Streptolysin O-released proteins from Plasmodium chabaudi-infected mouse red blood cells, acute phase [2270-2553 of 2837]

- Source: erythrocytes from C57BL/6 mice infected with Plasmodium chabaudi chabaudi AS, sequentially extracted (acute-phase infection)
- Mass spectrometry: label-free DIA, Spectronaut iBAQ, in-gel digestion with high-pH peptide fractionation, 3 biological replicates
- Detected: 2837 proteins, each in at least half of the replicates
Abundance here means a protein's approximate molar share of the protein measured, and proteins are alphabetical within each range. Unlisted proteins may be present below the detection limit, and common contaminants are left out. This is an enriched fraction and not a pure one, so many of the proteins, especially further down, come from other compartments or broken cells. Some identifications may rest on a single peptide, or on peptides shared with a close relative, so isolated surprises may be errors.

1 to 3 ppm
- 2-aminoethanethiol dioxygenase (Ado) from Mus musculus
- Serine/threonine-protein phosphatase 6 regulatory ankyrin repeat subunit A (Ankrd28) from Mus musculus
- Annexin A3 (Anxa3) from Mus musculus
- AP-3 complex subunit beta-1 (Ap3b1) from Mus musculus
- Apolipoprotein E (Apoe) from Mus musculus
- Brefeldin A-inhibited guanine nucleotide-exchange protein 1 (Arfgef1) from Mus musculus
- Rho GTPase-activating protein 45 (Arhgap45) from Mus musculus
- Armadillo repeat-containing protein 8 (Armc8) from Mus musculus
- Atlastin-1 (Atl1) from Mus musculus
- Ataxin-2-like protein (Atxn2l) from Mus musculus
- BRISC and BRCA1-A complex member 1 (Babam1) from Mus musculus
- Vesicle transport protein SEC20 (Bnip1) from Mus musculus
- BolA-like protein 1 (Bola1) from Mus musculus
- Tyrosine-protein kinase BTK (Btk) from Mus musculus
- Complement C1q subcomponent subunit C (C1qc) from Mus musculus
- C2 domain-containing protein 5 (C2cd5) from Mus musculus
- Cathelicidin antimicrobial peptide (Camp) from Mus musculus
- Ceramide transfer protein (Cert1) from Mus musculus
- Collagen alpha-1(V) chain (Col5a1) from Mus musculus
- Coatomer subunit gamma-1 (Copg1) from Mus musculus
- Serine/threonine-protein phosphatase CPPED1 (Cpped1) from Mus musculus
- Cytoplasmic FMR1-interacting protein 1 (Cyfip1) from Mus musculus
- Dynactin subunit 2 (Dctn2) from Mus musculus
- dCTP pyrophosphatase 1 (Dctpp1) from Mus musculus
- Probable ATP-dependent RNA helicase DDX5 (Ddx5) from Mus musculus
- Protein DOP1B (Dop1b) from Mus musculus
- Extracellular matrix protein 1 (Ecm1) from Mus musculus
- EEF1A lysine methyltransferase 1 (Eef1akmt1) from Mus musculus
- Eukaryotic translation initiation factor 4 gamma 2 (Eif4g2) from Mus musculus
- EARP and GARP complex-interacting protein 1 (Eipr1) from Mus musculus
- Cytosolic endo-beta-N-acetylglucosaminidase (Engase) from Mus musculus
- Mammalian ependymin-related protein 1 (Epdr1) from Mus musculus
- Epidermal growth factor receptor substrate 15-like 1 (Eps15l1) from Mus musculus
- GTPase Era, mitochondrial (Eral1) from Mus musculus
- DNA excision repair protein ERCC-6-like (Ercc6l) from Mus musculus
- 40-kDa huntingtin-associated protein (F8a1) from Mus musculus
- Protein FAM98A (Fam98a) from Mus musculus
- F-box only protein 9 (Fbxo9) from Mus musculus
- Protein flightless-1 homolog (Flii) from Mus musculus
- Formin-binding protein 1 (Fnbp1) from Mus musculus
- Focadhesin (Focad) from Mus musculus
- FERM domain-containing protein 8 (Frmd8) from Mus musculus
- Ras GTPase-activating protein-binding protein 2 (G3bp2) from Mus musculus
- Glutamine amidotransferase-like class 1 domain-containing protein 1 (Gatd1) from Mus musculus
- Guanylate-binding protein 3 (Gbp3) from Mus musculus
- ADP-ribosylation factor-binding protein GGA1 (Gga1) from Mus musculus
- Maleylacetoacetate isomerase (Gstz1) from Mus musculus
- Beta-glucuronidase (Gusb) from Mus musculus
- Interferon-induced very large GTPase 1 (Gvin1) from Mus musculus
- Beta-hexosaminidase subunit alpha (Hexa) from Mus musculus
- 3 beta-hydroxysteroid dehydrogenase type 7 (Hsd3b7) from Mus musculus
- Heat shock protein beta-1 (Hspb1) from Mus musculus
- E3 ubiquitin-protein ligase HUWE1 (Huwe1) from Mus musculus
- Insulin-like growth factor-binding protein 2 (Igfbp2) from Mus musculus
- Inositol polyphosphate 1-phosphatase (Inpp1) from Mus musculus
- Phosphatidylinositol 3,4,5-trisphosphate 5-phosphatase 1 (Inpp5d) from Mus musculus
- Ras GTPase-activating-like protein IQGAP1 (Iqgap1) from Mus musculus
- IQ motif and SEC7 domain-containing protein 1 (Iqsec1) from Mus musculus
- Iron-responsive element-binding protein 2 (Ireb2) from Mus musculus
- Isochorismatase domain-containing protein 1 (Isoc1) from Mus musculus
- Kinesin light chain 1 (Klc1) from Mus musculus
- La-related protein 4B (Larp4b) from Mus musculus
- Leucine-rich repeat flightless-interacting protein 2 (Lrrfip2) from Mus musculus
- Mitogen-activated protein kinase kinase kinase kinase 5 (Map4k5) from Mus musculus
- Metallo-beta-lactamase domain-containing protein 1 (Mblac1) from Mus musculus
- Ubiquitin carboxyl-terminal hydrolase MINDY-2 (Mindy2) from Mus musculus
- Myeloid-derived growth factor (Mydgf) from Mus musculus
- Myosin light chain kinase, smooth muscle (Mylk) from Mus musculus
- Unconventional myosin-Ig (Myo1g) from Mus musculus
- Glutamine-dependent NAD(+) synthetase (Nadsyn1) from Mus musculus
- Notchless protein homolog 1 (Nle1) from Mus musculus
- Inactive 2'-5' oligoadenylate synthetase 1C (Oas1c) from Mus musculus
- Alpha-1-acid glycoprotein 1 (Orm1) from Mus musculus
- OTU domain-containing protein 5 (Otud5) from Mus musculus
- SAC3 domain-containing protein, putative (PCHAS_0102100) from Plasmodium chabaudi
- trophozoite exported protein 1, putative (PCHAS_0102900) from Plasmodium chabaudi
- conserved Plasmodium protein, unknown function (PCHAS_0108100) from Plasmodium chabaudi
- Plasmodium exported protein, unknown function (PCHAS_0200065) from Plasmodium chabaudi
- P-loop containing nucleoside triphosphate hydrolase, putative (PCHAS_0200900) from Plasmodium chabaudi
- asparagine and aspartate rich protein 2, putative (PCHAS_0205000) from Plasmodium chabaudi
- ubiquitin carboxyl-terminal hydrolase, putative (PCHAS_0209000) from Plasmodium chabaudi
- 60S ribosomal export protein NMD3, putative (PCHAS_0211800) from Plasmodium chabaudi
- N6-adenosine-methyltransferase MT-A70, putative (PCHAS_0212000) from Plasmodium chabaudi
- protein MAK16, putative (PCHAS_0303700) from Plasmodium chabaudi
- conserved Plasmodium protein, unknown function (PCHAS_0309300) from Plasmodium chabaudi
- RTR1 domain-containing protein, putative (PCHAS_0312900) from Plasmodium chabaudi
- conserved protein, unknown function (PCHAS_0313300) from Plasmodium chabaudi
- conserved Plasmodium protein, unknown function (PCHAS_0405400) from Plasmodium chabaudi
- conserved Plasmodium protein, unknown function (PCHAS_0416500) from Plasmodium chabaudi
- copper-transporting ATPase, putative (PCHAS_0417400) from Plasmodium chabaudi
- phosphatidylinositol 4-kinase, putative (PCHAS_0500500) from Plasmodium chabaudi
- endomembrane protein 70, putative (PCHAS_0505700) from Plasmodium chabaudi
- methyltransferase, putative (PCHAS_0512200) from Plasmodium chabaudi
- mRNA-decapping enzyme subunit 1, putative (PCHAS_0516000) from Plasmodium chabaudi
- conserved Plasmodium protein, unknown function (PCHAS_0516600) from Plasmodium chabaudi
- GDP dissociation inhibitor, putative (PCHAS_0521200) from Plasmodium chabaudi
- conserved Plasmodium protein, unknown function (PCHAS_0524200) from Plasmodium chabaudi
- PIR protein (PCHAS_0600300) from Plasmodium chabaudi
- PIR protein (PCHAS_0600600) from Plasmodium chabaudi
- high mobility group protein B3, putative (PCHAS_0606300) from Plasmodium chabaudi
- conserved Plasmodium protein, unknown function (PCHAS_0610900) from Plasmodium chabaudi
- conserved Plasmodium protein, unknown function (PCHAS_0613900) from Plasmodium chabaudi
- RNA-binding protein, putative (PCHAS_0615400) from Plasmodium chabaudi
- tetratricopeptide repeat protein, putative (PCHAS_0620100) from Plasmodium chabaudi
- conserved Plasmodium protein, unknown function (PCHAS_0623000) from Plasmodium chabaudi
- U3 small nucleolar ribonucleoprotein protein IMP4, putative (PCHAS_0721100) from Plasmodium chabaudi
- mRNA cap guanine-N7 methyltransferase, putative (PCHAS_0803000) from Plasmodium chabaudi
- conserved Plasmodium protein, unknown function (PCHAS_0804700) from Plasmodium chabaudi
- conserved Plasmodium protein, unknown function (PCHAS_0805000) from Plasmodium chabaudi
- conserved Plasmodium protein, unknown function (PCHAS_0810500) from Plasmodium chabaudi
- conserved Plasmodium protein, unknown function (PCHAS_0814900) from Plasmodium chabaudi
- met-10+ like protein, putative (PCHAS_0815600) from Plasmodium chabaudi
- gamma-glutamylcysteine synthetase, putative (PCHAS_0820100) from Plasmodium chabaudi
- nucleolar protein Nop52, putative (PCHAS_0832200) from Plasmodium chabaudi
- TFIIH basal transcription factor complex helicase XPD subunit, putative (PCHAS_0835200) from Plasmodium chabaudi
- vacuolar protein sorting-associated protein 33, putative (PCHAS_0836300) from Plasmodium chabaudi
- fam-a protein (PCHAS_0837900) from Plasmodium chabaudi
- conserved Plasmodium protein, unknown function (PCHAS_0907700) from Plasmodium chabaudi
- WD repeat-containing protein, putative (PCHAS_0922500) from Plasmodium chabaudi
- conserved Plasmodium protein, unknown function (PCHAS_0931800) from Plasmodium chabaudi
- DNA-directed RNA polymerase I subunit RPA2, putative (PCHAS_0932200) from Plasmodium chabaudi
- fam-a protein (PCHAS_1000800) from Plasmodium chabaudi
- methyltransferase, putative (PCHAS_1007800) from Plasmodium chabaudi
- RNA methyltransferase, putative (PCHAS_1013200) from Plasmodium chabaudi
- large subunit GTPase 1, putative (PCHAS_1014300) from Plasmodium chabaudi
- rRNA (adenosine-2'-O-)-methyltransferase, putative (PCHAS_1016100) from Plasmodium chabaudi
- conserved Plasmodium protein, unknown function (PCHAS_1018600) from Plasmodium chabaudi
- mannose-1-phosphate guanyltransferase, putative (PCHAS_1023100) from Plasmodium chabaudi
- pantothenate kinase 1, putative (PCHAS_1023400) from Plasmodium chabaudi
- thioredoxin-like protein, putative (PCHAS_1024800) from Plasmodium chabaudi
- NOT family protein, putative (PCHAS_1026300) from Plasmodium chabaudi
- ubiquitin-conjugating enzyme E2, putative (PCHAS_1030500) from Plasmodium chabaudi
- AAA family ATPase, putative (PCHAS_1030700) from Plasmodium chabaudi
- conserved Plasmodium protein, unknown function (PCHAS_1035800) from Plasmodium chabaudi
- ribosome biogenesis protein BOP1, putative (PCHAS_1037200) from Plasmodium chabaudi
- vacuolar protein sorting-associated protein 11, putative (PCHAS_1101500) from Plasmodium chabaudi
- trafficking protein particle complex subunit 8, putative (PCHAS_1104400) from Plasmodium chabaudi
- AKAP-like protein, putative (PCHAS_1112200) from Plasmodium chabaudi
- conserved Plasmodium protein, unknown function (PCHAS_1113500) from Plasmodium chabaudi
- conserved Plasmodium protein, unknown function (PCHAS_1114100) from Plasmodium chabaudi
- pre-mRNA-splicing factor CWC2, putative (PCHAS_1114200) from Plasmodium chabaudi
- AP-2 complex subunit alpha, putative (PCHAS_1116200) from Plasmodium chabaudi
- trafficking protein particle complex subunit 6A, putative (PCHAS_1117400) from Plasmodium chabaudi
- chorismate synthase, putative (PCHAS_1121400) from Plasmodium chabaudi
- splicing factor-like protein 1, putative (PCHAS_1122000) from Plasmodium chabaudi
- conserved Plasmodium protein, unknown function (PCHAS_1123800) from Plasmodium chabaudi
- amino acid transporter AAT1, putative (PCHAS_1127800) from Plasmodium chabaudi
- 60S ribosomal protein L7-2, putative (PCHAS_1130700) from Plasmodium chabaudi
- conserved Plasmodium protein, unknown function (PCHAS_1138600) from Plasmodium chabaudi
- E3 ubiquitin-protein ligase, putative (PCHAS_1203300) from Plasmodium chabaudi
- translation initiation factor eIF-2B subunit delta, putative (PCHAS_1213000) from Plasmodium chabaudi
- regulator of initiation factor 2, putative (PCHAS_1216800) from Plasmodium chabaudi
- ATP-dependent RNA helicase DDX42, putative (PCHAS_1217600) from Plasmodium chabaudi
- Cg2 protein, putative (PCHAS_1220500) from Plasmodium chabaudi
- zinc finger protein, putative (PCHAS_1231000) from Plasmodium chabaudi
- conserved oligomeric Golgi complex subunit 4, putative (PCHAS_1231200) from Plasmodium chabaudi
- zinc finger protein, putative (PCHAS_1235000) from Plasmodium chabaudi
- RING zinc finger protein, putative (PCHAS_1244700) from Plasmodium chabaudi
- fam-a protein (PCHAS_1301500) from Plasmodium chabaudi
- conserved Plasmodium protein, unknown function (PCHAS_1311500) from Plasmodium chabaudi
- nucleoporin NUP313, putative (PCHAS_1313600) from Plasmodium chabaudi
- multidrug resistance protein 2, putative (PCHAS_1315000) from Plasmodium chabaudi
- conserved Plasmodium protein, unknown function (PCHAS_1317500) from Plasmodium chabaudi
- conserved Plasmodium protein, unknown function (PCHAS_1321200) from Plasmodium chabaudi
- zinc finger protein, putative (PCHAS_1325600) from Plasmodium chabaudi
- conserved Plasmodium protein, unknown function (PCHAS_1329100) from Plasmodium chabaudi
- conserved oligomeric Golgi complex subunit 6, putative (PCHAS_1333100) from Plasmodium chabaudi
- ribonuclease Z, putative (PCHAS_1333300) from Plasmodium chabaudi
- conserved Plasmodium protein, unknown function (PCHAS_1334900) from Plasmodium chabaudi
- conserved Plasmodium protein, unknown function (PCHAS_1337600) from Plasmodium chabaudi
- protein transport protein YIP1, putative (PCHAS_1339900) from Plasmodium chabaudi
- histone deacetylase, putative (PCHAS_1340000) from Plasmodium chabaudi
- conserved protein, unknown function (PCHAS_1343400) from Plasmodium chabaudi
- conserved Apicomplexan protein, unknown function (PCHAS_1346500) from Plasmodium chabaudi
- conserved oligomeric Golgi complex subunit 3, putative (PCHAS_1354200) from Plasmodium chabaudi
- nucleolar complex protein 2, putative (PCHAS_1358300) from Plasmodium chabaudi
- conserved Plasmodium protein, unknown function (PCHAS_1364000) from Plasmodium chabaudi
- vacuolar fusion protein MON1, putative (PCHAS_1370000) from Plasmodium chabaudi
- AAR2 protein, putative (PCHAS_1405800) from Plasmodium chabaudi
- conserved Plasmodium protein, unknown function (PCHAS_1408900) from Plasmodium chabaudi
- pinin/SDK/MemA domain-containing protein, putative (PCHAS_1415000) from Plasmodium chabaudi
- ubiquitin carboxyl-terminal hydrolase MINDY, putative (PCHAS_1419400) from Plasmodium chabaudi
- ER membrane protein complex subunit 1, putative (PCHAS_1428100) from Plasmodium chabaudi
- protein phosphatase PPM5, putative (PCHAS_1429000) from Plasmodium chabaudi
- asparagine-rich antigen, putative (PCHAS_1429900) from Plasmodium chabaudi
- serpentine receptor, putative (PCHAS_1433600) from Plasmodium chabaudi
- aminophospholipid-transporting P-ATPase, putative (PCHAS_1436800) from Plasmodium chabaudi
- phospholipid-transporting ATPase, putative (PCHAS_1440300) from Plasmodium chabaudi
- WD repeat-containing protein, putative (PCHAS_1441300) from Plasmodium chabaudi
- U3 small nucleolar RNA-interacting protein 2, putative (PCHAS_1443500) from Plasmodium chabaudi
- conserved Plasmodium protein, unknown function (PCHAS_1463900) from Plasmodium chabaudi
- THO complex subunit 2, putative (PCHAS_1465000) from Plasmodium chabaudi
- DNA repair protein rhp16, putative (PCHAS_1466000) from Plasmodium chabaudi
- Phosphatidylcholine transfer protein (Pctp) from Mus musculus
- PDZ and LIM domain protein 5 (Pdlim5) from Mus musculus
- PDZ and LIM domain protein 7 (Pdlim7) from Mus musculus
- Protein pelota homolog (Pelo) from Mus musculus
- Phosphoglucomutase-1 (Pgm1) from Mus musculus
- Sesquipedalian-2 (Pheta2) from Mus musculus
- Phosphatidylinositol 5-phosphate 4-kinase type-2 beta (Pip4k2b) from Mus musculus
- Phosphatidylinositol 5-phosphate 4-kinase type-2 gamma (Pip4k2c) from Mus musculus
- 1-phosphatidylinositol 4,5-bisphosphate phosphodiesterase gamma-2 (Plcg2) from Mus musculus
- Pleckstrin homology domain-containing family O member 2 (Plekho2) from Mus musculus
- Serine/threonine-protein phosphatase 6 regulatory subunit 2 (Ppp6r2) from Mus musculus
- Lysosomal Pro-X carboxypeptidase (Prcp) from Mus musculus
- Protein PRRC1 (Prrc1) from Mus musculus
- Tyrosine-protein phosphatase non-receptor type 12 (Ptpn12) from Mus musculus
- Uncharacterized protein FLJ45252 homolog (Q6PIU9) from Mus musculus
- Queuine tRNA-ribosyltransferase accessory subunit 2 (Qtrt2) from Mus musculus
- Ribosomal protein S6 kinase alpha-3 (Rps6ka3) from Mus musculus
- RNA transcription, translation and transport factor protein (RTRAF) from Mus musculus
- Protein transport protein Sec23A (Sec23a) from Mus musculus
- Protein adenylyltransferase SelO, mitochondrial (Selenoo) from Mus musculus
- Serpin B10 (Serpinb10) from Mus musculus
- Alpha-2-antiplasmin (Serpinf2) from Mus musculus
- Acetyl-coenzyme A transporter 1 (Slc33a1) from Mus musculus
- Sorting nexin-9 (Snx9) from Mus musculus
- C-Jun-amino-terminal kinase-interacting protein 4 (Spag9) from Mus musculus
- Secreted phosphoprotein 24 (Spp2) from Mus musculus
- Serine/arginine-rich splicing factor 1 (Srsf1) from Mus musculus
- Serine/arginine-rich splicing factor 3 (Srsf3) from Mus musculus
- Signal transducer and activator of transcription 2 (Stat2) from Mus musculus
- Switch-associated protein 70 (Swap70) from Mus musculus
- Synaptogyrin-1 (Syngr1) from Mus musculus
- Transforming growth factor beta-1-induced transcript 1 protein (Tgfb1i1) from Mus musculus
- Thrombospondin-4 (Thbs4) from Mus musculus
- Tumor necrosis factor receptor type 1-associated DEATH domain protein (Tradd) from Mus musculus
- E3 ubiquitin-protein ligase TRIM56 (Trim56) from Mus musculus
- Tetratricopeptide repeat protein 7A (Ttc7a) from Mus musculus
- UDP-glucose:glycoprotein glucosyltransferase 1 (Uggt1) from Mus musculus
- Uridine 5'-monophosphate synthase (Umps) from Mus musculus
- Vasodilator-stimulated phosphoprotein (Vasp) from Mus musculus
- Pantetheinase (Vnn1) from Mus musculus
- Vacuolar protein sorting-associated protein 28 homolog (Vps28) from Mus musculus
- Actin-binding protein WASF2 (Wasf2) from Mus musculus
- WD repeat-containing protein 91 (Wdr91) from Mus musculus
- Zinc-regulated GTPase metalloprotein activator 1 (Zng1) from Mus musculus
- Zinc finger ZZ-type and EF-hand domain-containing protein 1 (Zzef1) from Mus musculus

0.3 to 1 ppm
- eIF5-mimic protein 1 (Bzw2) from Mus musculus
- Caveolae-associated protein 1 (Cavin1) from Mus musculus
- Dynactin subunit 4 (Dctn4) from Mus musculus
- DnaJ homolog subfamily C member 2 (Dnajc2) from Mus musculus
- E3 ubiquitin-protein ligase DTX3L (Dtx3l) from Mus musculus
- Glomulin (Glmn) from Mus musculus
- Interferon regulatory factor 3 (Irf3) from Mus musculus
- Protein LSM12 (Lsm12) from Mus musculus
- Latexin (Lxn) from Mus musculus
- Matrix metalloproteinase-9 (Mmp9) from Mus musculus
- N-alpha-acetyltransferase 50 (Naa50) from Mus musculus
- Protein NDRG1 (Ndrg1) from Mus musculus
- Optineurin (Optn) from Mus musculus
- Sel1 repeat-containing protein, putative (PCHAS_0304100) from Plasmodium chabaudi
- GRIP domain-containing protein, putative (PCHAS_0404600) from Plasmodium chabaudi
- pantothenate kinase 2, putative (PCHAS_0613100) from Plasmodium chabaudi
- mediator of RNA polymerase II transcription subunit 8, putative (PCHAS_0614200) from Plasmodium chabaudi
- protein farnesyltransferase subunit beta, putative (PCHAS_0702800) from Plasmodium chabaudi
- TLD domain-containing protein (PCHAS_0821000) from Plasmodium chabaudi
- protein phosphatase-beta, putative (PCHAS_0826500) from Plasmodium chabaudi
- methyltransferase, putative (PCHAS_0928400) from Plasmodium chabaudi
- protein CINCH, putative (PCHAS_1006300) from Plasmodium chabaudi
- conserved Plasmodium protein, unknown function (PCHAS_1020000) from Plasmodium chabaudi
- nucleolar GTP-binding protein 2, putative (PCHAS_1021200) from Plasmodium chabaudi
- RNA-binding protein, putative (PCHAS_1037100) from Plasmodium chabaudi
- lysophospholipase, putative (PCHAS_1041500) from Plasmodium chabaudi
- RNA polymerase I, putative (PCHAS_1108700) from Plasmodium chabaudi
- RNA pseudouridylate synthase, putative (PCHAS_1110700) from Plasmodium chabaudi
- conserved Plasmodium protein, unknown function (PCHAS_1134000) from Plasmodium chabaudi
- nucleolar protein 10, putative (PCHAS_1229400) from Plasmodium chabaudi
- leucine-rich repeat protein (PCHAS_1319100) from Plasmodium chabaudi
- conserved Plasmodium protein, unknown function (PCHAS_1324400) from Plasmodium chabaudi
- fam-a protein (PCHAS_1330700) from Plasmodium chabaudi
- conserved Plasmodium protein, unknown function (PCHAS_1332500) from Plasmodium chabaudi
- U3 small nucleolar RNA-associated protein 4, putative (PCHAS_1352900) from Plasmodium chabaudi
- 6-cysteine protein P47, putative (PCHAS_1364300) from Plasmodium chabaudi
- vacuolar protein sorting-associated protein 18, putative (PCHAS_1410100) from Plasmodium chabaudi
- general transcription factor IIH subunit 2, putative (PCHAS_1415200) from Plasmodium chabaudi
- protein farnesyltransferase subunit alpha, putative (PCHAS_1458300) from Plasmodium chabaudi
- Protein phosphatase methylesterase 1 (Ppme1) from Mus musculus
- RNA-binding protein with multiple splicing 2 (Rbpms2) from Mus musculus
- Protein tweety homolog 3 (Ttyh3) from Mus musculus
- Gamma-tubulin complex component 3 (Tubgcp3) from Mus musculus
- Ubiquitin domain-containing protein UBFD1 (Ubfd1) from Mus musculus
- Ubiquilin-2 (Ubqln2) from Mus musculus
- Xyloside xylosyltransferase 1 (Xxylt1) from Mus musculus